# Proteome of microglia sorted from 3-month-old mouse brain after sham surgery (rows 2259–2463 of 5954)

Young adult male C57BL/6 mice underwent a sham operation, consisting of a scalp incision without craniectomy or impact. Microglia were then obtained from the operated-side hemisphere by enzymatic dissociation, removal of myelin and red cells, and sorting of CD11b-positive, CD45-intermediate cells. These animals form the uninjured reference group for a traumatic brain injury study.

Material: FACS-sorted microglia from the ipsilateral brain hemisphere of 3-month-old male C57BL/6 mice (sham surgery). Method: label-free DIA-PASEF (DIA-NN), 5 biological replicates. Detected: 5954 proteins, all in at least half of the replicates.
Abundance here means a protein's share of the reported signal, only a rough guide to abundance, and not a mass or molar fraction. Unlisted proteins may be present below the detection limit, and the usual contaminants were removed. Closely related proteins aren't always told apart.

| symbol | description | share (ppm) | found in |
| --- | --- | --- | --- |
| Usp9x | Ubiquitin carboxyl-terminal hydrolase 9X | 66 | 5/5 |
| Zmpste24 | CAAX prenyl protease 1 homolog | 66 | 5/5 |
| Emc4 | ER membrane protein complex subunit 4 | 66 | 5/5 |
| Cstf2t | Cleavage stimulation factor subunit 2 tau variant | 66 | 5/5 |
| Galm | Galactose mutarotase | 66 | 5/5 |
| Ctbs | Di-N-acetylchitobiase | 66 | 5/5 |
| Polr1c | DNA-directed RNA polymerases I and III subunit RPAC1 | 66 | 5/5 |
| Thoc2 | THO complex subunit 2 | 66 | 5/5 |
| Tmt1a | Methyltransferase like 7A1 | 66 | 5/5 |
| Nherf1 | Na(+)/H(+) exchange regulatory cofactor NHE-RF1 | 66 | 5/5 |
| Bet1 | BET1 homolog | 66 | 4/5 |
| Osbpl9 | Oxysterol-binding protein-related protein 9 | 65 | 5/5 |
| Rnf113a2 | Ring finger protein 113A2 | 65 | 4/5 |
| Nme3 | Nucleoside diphosphate kinase 3 | 65 | 5/5 |
| Zcchc8 | Zinc finger CCHC domain-containing protein 8 | 65 | 4/5 |
| Tns3 | Tensin-3 | 65 | 5/5 |
| Acad8 | Isobutyryl-CoA dehydrogenase, mitochondrial | 65 | 5/5 |
| Ube2e3/Ube2e2 | Ubiquitin-conjugating enzyme E2 E3 | 65 | 4/5 |
| Lrrfip1 | Leucine-rich repeat flightless-interacting protein 1 | 65 | 5/5 |
| Bak1 | Bcl-2 homologous antagonist/killer | 65 | 4/5 |
| Aqr | RNA helicase aquarius | 65 | 5/5 |
| Septin10 | Septin-10 | 65 | 5/5 |
| Acsl1 | Long-chain-fatty-acid--CoA ligase 1 | 65 | 5/5 |
| Syp | Synaptophysin | 65 | 5/5 |
| Srp19 | Signal recognition particle 19 kDa protein | 65 | 4/5 |
| Tomm6 | Mitochondrial import receptor subunit TOM6 homolog | 65 | 4/5 |
| Cisd2 | CDGSH iron-sulfur domain-containing protein 2 | 65 | 4/5 |
| Supt6h | Transcription elongation factor SPT6 | 65 | 5/5 |
| Csad | Cysteine sulfinic acid decarboxylase | 65 | 5/5 |
| Acy1 | Aminoacylase-1 | 65 | 5/5 |
| Gsr | Glutathione reductase, mitochondrial | 65 | 5/5 |
| Rpl37a | Large ribosomal subunit protein eL43 | 65 | 5/5 |
| Pdxdc1 | Pyridoxal-dependent decarboxylase domain-containing protein 1 | 65 | 5/5 |
| Engase | Cytosolic endo-beta-N-acetylglucosaminidase | 65 | 5/5 |
| Pdlim5 | PDZ and LIM domain protein 5 | 65 | 5/5 |
| Strn | Striatin | 65 | 5/5 |
| Fkbp8 | Peptidyl-prolyl cis-trans isomerase FKBP8 | 65 | 5/5 |
| Rheb | GTP-binding protein Rheb | 65 | 5/5 |
| Ap3s1 | AP-3 complex subunit sigma-1 | 65 | 5/5 |
| Mzt1 | Mitotic-spindle organizing protein 1 | 65 | 4/5 |
| Atrx | Transcriptional regulator ATRX | 65 | 5/5 |
| Phka2 | Phosphorylase b kinase regulatory subunit alpha, liver isoform | 65 | 5/5 |
| Ints12 | Integrator complex subunit 12 | 65 | 5/5 |
| Ppm1b | Protein phosphatase 1B | 65 | 5/5 |
| Dzank1 | Double zinc ribbon and ankyrin repeat-containing protein 1 | 65 | 4/5 |
| Dgkz | Diacylglycerol kinase zeta | 64 | 4/5 |
| Trappc2 | Trafficking protein particle complex subunit 2 | 64 | 5/5 |
| Rabgef1 | Rab5 GDP/GTP exchange factor | 64 | 5/5 |
| Czib | CXXC motif containing zinc binding protein | 64 | 5/5 |
| Tbl1x | F-box-like/WD repeat-containing protein TBL1X | 64 | 5/5 |
| Edc4 | Enhancer of mRNA-decapping protein 4 | 64 | 5/5 |
| Cd34 | Hematopoietic progenitor cell antigen CD34 | 64 | 5/5 |
| Tmx4 | Thioredoxin-related transmembrane protein 4 | 64 | 5/5 |
| Atp2b1 | Plasma membrane calcium-transporting ATPase 1 | 64 | 5/5 |
| Strn3 | Striatin-3 | 64 | 5/5 |
| Usp39 | Ubiquitin carboxyl-terminal hydrolase 39 | 64 | 5/5 |
| Ppig | Peptidyl-prolyl cis-trans isomerase G | 64 | 5/5 |
| Epb41 | Protein 4.1 | 64 | 5/5 |
| Ppp6r1 | Serine/threonine-protein phosphatase 6 regulatory subunit 1 | 64 | 5/5 |
| C1qtnf5 | Complement C1q tumor necrosis factor-related protein 5 | 64 | 5/5 |
| Mri1 | Methylthioribose-1-phosphate isomerase | 64 | 5/5 |
| A430005L14Rik | RIKEN cDNA A430005L14 gene | 64 | 5/5 |
| Gcsh | Glycine cleavage system H protein, mitochondrial | 64 | 5/5 |
| Nid1 | Nidogen-1 | 64 | 5/5 |
| Srek1 | Splicing regulatory glutamine/lysine-rich protein 1 | 64 | 5/5 |
| Cdkn2c | Cyclin-dependent kinase 4 inhibitor C | 64 | 4/5 |
| Trappc12 | Trafficking protein particle complex subunit 12 | 63 | 5/5 |
| Tfip11 | Tuftelin-interacting protein 11 | 63 | 5/5 |
| Enpp4 | Bis(5'-adenosyl)-triphosphatase enpp4 | 63 | 5/5 |
| Usp15 | Ubiquitin carboxyl-terminal hydrolase 15 | 63 | 5/5 |
| Nt5c | 5'(3')-deoxyribonucleotidase, cytosolic type | 63 | 5/5 |
| Sncb | Beta-synuclein | 63 | 5/5 |
| Hm13 | Signal peptide peptidase | 63 | 5/5 |
| Arid1b | AT-rich interactive domain-containing protein 1B | 63 | 5/5 |
| Ogfr | Opioid growth factor receptor | 63 | 5/5 |
| Gpm6a | Neuronal membrane glycoprotein M6-a | 63 | 5/5 |
| Znf593 | Zinc finger protein 593 | 63 | 5/5 |
| Eif3h | Eukaryotic translation initiation factor 3 subunit H | 63 | 5/5 |
| Aup1 | Lipid droplet-regulating VLDL assembly factor AUP1 | 63 | 5/5 |
| Prep | Prolyl endopeptidase | 63 | 5/5 |
| Seh1l | Nucleoporin SEH1 | 63 | 5/5 |
| Nfya | Nuclear transcription factor Y subunit alpha | 63 | 4/5 |
| Preb | Guanine nucleotide-exchange factor SEC12 | 63 | 5/5 |
| Plpbp | Pyridoxal phosphate homeostasis protein | 63 | 5/5 |
| Rps6ka4 | Ribosomal protein S6 kinase alpha-4 | 63 | 5/5 |
| Pfas | Phosphoribosylformylglycinamidine synthase | 63 | 5/5 |
| Rab8a | Ras-related protein Rab-8A | 63 | 5/5 |
| Stard3nl | STARD3 N-terminal-like protein | 63 | 5/5 |
| Pip4k2b | Phosphatidylinositol 5-phosphate 4-kinase type-2 beta | 63 | 5/5 |
| Ap2a1 | AP-2 complex subunit alpha-1 | 63 | 5/5 |
| Atf7ip | Activating transcription factor 7-interacting protein 1 | 63 | 4/5 |
| Gatc | Glutamyl-tRNA(Gln) amidotransferase subunit C, mitochondrial | 63 | 4/5 |
| Cct6b | T-complex protein 1 subunit zeta-2 | 63 | 5/5 |
| Pgm1 | Phosphoglucomutase-1 | 62 | 5/5 |
| Wapl | Wings apart-like protein homolog | 62 | 5/5 |
| Pc | Pyruvate carboxylase, mitochondrial | 62 | 5/5 |
| Cab39 | Calcium-binding protein 39 | 62 | 5/5 |
| Rap2a | Ras-related protein Rap-2a | 62 | 5/5 |
| Pacs1 | Phosphofurin acidic cluster sorting protein 1 | 62 | 5/5 |
| Arhgef2 | Rho guanine nucleotide exchange factor 2 | 62 | 5/5 |
| Strn4 | Striatin-4 | 62 | 5/5 |
| Ctdp1 | RNA polymerase II subunit A C-terminal domain phosphatase | 62 | 5/5 |
| Itpa | Inosine triphosphate pyrophosphatase | 62 | 5/5 |
| Scly | Selenocysteine lyase | 62 | 4/5 |
| Bax | Apoptosis regulator BAX | 62 | 5/5 |
| Cdk11b | Cyclin-dependent kinase 11B | 62 | 5/5 |
| Ergic3 | Endoplasmic reticulum-Golgi intermediate compartment protein 3 | 62 | 5/5 |
| Rnf213 | E3 ubiquitin-protein ligase RNF213 | 62 | 5/5 |
| Dcaf8 | DDB1- and CUL4-associated factor 8 | 62 | 5/5 |
| Pccb | Propionyl-CoA carboxylase beta chain, mitochondrial | 62 | 5/5 |
| Ggh | Gamma-glutamyl hydrolase | 62 | 5/5 |
| Cdc16 | Cell division cycle protein 16 homolog | 62 | 5/5 |
| Lsm14a | Protein LSM14 homolog A | 62 | 5/5 |
| Psmd5 | 26S proteasome non-ATPase regulatory subunit 5 | 62 | 5/5 |
| Chmp2a | Charged multivesicular body protein 2a | 62 | 5/5 |
| Borcs8 | BLOC-1-related complex subunit 8 | 62 | 5/5 |
| Chmp6 | Charged multivesicular body protein 6 | 62 | 5/5 |
| Cttnbp2nl | CTTNBP2 N-terminal-like protein | 61 | 5/5 |
| Rgs2 | Regulator of G-protein signaling 2 | 61 | 4/5 |
| Brd3 | Bromodomain-containing protein 3 | 61 | 5/5 |
| Dcun1d1 | DCN1-like protein 1 | 61 | 5/5 |
| Ppp2r5c | Serine/threonine-protein phosphatase 2A 56 kDa regulatory subunit gamma isoform | 61 | 5/5 |
| Nfkb1 | Nuclear factor NF-kappa-B p105 subunit | 61 | 5/5 |
| Slc35b2 | Adenosine 3'-phospho 5'-phosphosulfate transporter 1 | 61 | 5/5 |
| Ppil2 | RING-type E3 ubiquitin-protein ligase PPIL2 | 61 | 5/5 |
| Ndel1 | Nuclear distribution protein nudE-like 1 | 61 | 5/5 |
| Phax | Phosphorylated adapter RNA export protein | 61 | 5/5 |
| Zmynd8 | Zinc finger, MYND-type containing 8 | 61 | 5/5 |
| Tbc1d17 | TBC1 domain family member 17 | 61 | 5/5 |
| Arrb1 | Beta-arrestin-1 | 61 | 5/5 |
| Lrrc47 | Leucine-rich repeat-containing protein 47 | 61 | 5/5 |
| Thumpd3 | tRNA (guanine(6)-N(2))-methyltransferase THUMP3 | 61 | 5/5 |
| Epn1 | Epsin-1 | 61 | 5/5 |
| Rpl36a | Large ribosomal subunit protein eL42 | 61 | 5/5 |
| Mbd3 | Methyl-CpG-binding domain protein 3 | 61 | 5/5 |
| Cep350 | Centrosome-associated protein 350 | 61 | 5/5 |
| Zfp384 | Zinc finger protein 384 | 61 | 5/5 |
| Ep300 | Histone acetyltransferase p300 | 61 | 5/5 |
| Znf148 | Zinc finger protein 148 | 61 | 5/5 |
| Kdm6a | Lysine-specific demethylase 6A | 60 | 5/5 |
| Cast | Calpastatin | 60 | 5/5 |
| Prkcg | Protein kinase C gamma type | 60 | 5/5 |
| Scaf1 | Splicing factor, arginine/serine-rich 19 | 60 | 5/5 |
| Wiz | Protein Wiz | 60 | 5/5 |
| Syt1 | Synaptotagmin-1 | 60 | 5/5 |
| Nelfe | Negative elongation factor E | 60 | 4/5 |
| Gosr1 | Golgi SNAP receptor complex member 1 | 60 | 5/5 |
| Pbrm1 | Protein polybromo-1 | 60 | 5/5 |
| Tm9sf4 | Transmembrane 9 superfamily member 4 | 60 | 5/5 |
| Crlf3 | Cytokine receptor-like factor 3 | 60 | 5/5 |
| Slc25a1 | Tricarboxylate transport protein, mitochondrial | 60 | 5/5 |
| Mrfap1 | MORF4 family-associated protein 1 | 60 | 5/5 |
| Cers2 | Ceramide synthase 2 | 60 | 4/5 |
| Fli1 | Friend leukemia integration 1 transcription factor | 60 | 5/5 |
| Armc10 | Armadillo repeat-containing protein 10 | 60 | 5/5 |
| Tmbim6 | Bax inhibitor 1 | 60 | 5/5 |
| Arhgef6 | Rho guanine nucleotide exchange factor 6 | 60 | 5/5 |
| Irf2bp1 | Interferon regulatory factor 2-binding protein 1 | 60 | 5/5 |
| Prkab1 | 5'-AMP-activated protein kinase subunit beta-1 | 60 | 5/5 |
| Bcl7b | B-cell CLL/lymphoma 7 protein family member B | 60 | 4/5 |
| Vps52 | Vacuolar protein sorting-associated protein 52 homolog | 60 | 5/5 |
| Bhlhe41 | Class E basic helix-loop-helix protein 41 | 60 | 5/5 |
| Bckdha | 2-oxoisovalerate dehydrogenase subunit alpha, mitochondrial | 59 | 5/5 |
| Zc3h11a | Zinc finger CCCH domain-containing protein 11A | 59 | 5/5 |
| Creg1 | Protein CREG1 | 59 | 5/5 |
| Agpat3 | 1-acyl-sn-glycerol-3-phosphate acyltransferase gamma | 59 | 5/5 |
| Kpna4 | Importin subunit alpha-3 | 59 | 5/5 |
| Stx18 | Syntaxin-18 | 59 | 5/5 |
| Uqcrh | Cytochrome b-c1 complex subunit 6, mitochondrial | 59 | 5/5 |
| Ptk2b | Protein-tyrosine kinase 2-beta | 59 | 5/5 |
| Pdk3 | [Pyruvate dehydrogenase (acetyl-transferring)] kinase isozyme 3, mitochondrial | 59 | 5/5 |
| Med4 | Mediator of RNA polymerase II transcription subunit 4 | 59 | 5/5 |
| Arb2a | Cotranscriptional regulator ARB2A | 59 | 5/5 |
| Eno2 | Gamma-enolase | 59 | 5/5 |
| Clptm1 | Putative lipid scramblase CLPTM1 | 59 | 5/5 |
| Plaa | Phospholipase A-2-activating protein | 59 | 5/5 |
| Stag1 | Cohesin subunit SA-1 | 59 | 5/5 |
| Pals2 | Protein PALS2 | 59 | 5/5 |
| Nxf1 | Nuclear RNA export factor 1 | 59 | 5/5 |
| Trex1 | Three-prime repair exonuclease 1 | 59 | 5/5 |
| Ppp4r2 | Serine/threonine-protein phosphatase 4 regulatory subunit 2 | 59 | 5/5 |
| Scpep1 | Retinoid-inducible serine carboxypeptidase | 59 | 5/5 |
| Eif3a | Eukaryotic translation initiation factor 3 subunit A | 59 | 5/5 |
| Ddx19a | ATP-dependent RNA helicase DDX19A | 59 | 5/5 |
| Tsc22d4 | TSC22 domain family protein 4 | 59 | 5/5 |
| Lrch1 | Leucine-rich repeat and calponin homology domain-containing protein 1 | 59 | 5/5 |
| Tpm2 | Tropomyosin beta chain | 59 | 5/5 |
| Ccdc124 | Coiled-coil domain-containing protein 124 | 59 | 5/5 |
| Gal3st4 | Galactose-3-O-sulfotransferase 4 | 59 | 5/5 |
| Hmox1 | Heme oxygenase 1 | 59 | 5/5 |
| Osbpl11 | Oxysterol-binding protein-related protein 11 | 59 | 5/5 |
| Bmp2k | BMP-2-inducible protein kinase | 59 | 5/5 |
| Sel1l | Protein sel-1 homolog 1 | 59 | 5/5 |
| Chp1 | Calcineurin B homologous protein 1 | 59 | 5/5 |
| Gcn1 | Stalled ribosome sensor GCN1 | 59 | 5/5 |
| Mtrfr | Mitochondrial translation release factor in rescue | 59 | 5/5 |
| Tnks1bp1 | 182 kDa tankyrase-1-binding protein | 59 | 5/5 |
| RtcA | RNA 3'-terminal phosphate cyclase | 58 | 5/5 |
| Eef1e1 | Eukaryotic translation elongation factor 1 epsilon-1 | 58 | 4/5 |
| Rnf40 | E3 ubiquitin-protein ligase BRE1B | 58 | 5/5 |
| Cdc42ep4 | Cdc42 effector protein 4 | 58 | 5/5 |
| Coq6 | Ubiquinone biosynthesis monooxygenase COQ6, mitochondrial | 58 | 5/5 |
| Rpl32 | Large ribosomal subunit protein eL32 | 58 | 5/5 |
| Slc9a9 | Sodium/hydrogen exchanger 9 | 58 | 5/5 |
| Nae1 | NEDD8-activating enzyme E1 regulatory subunit | 58 | 5/5 |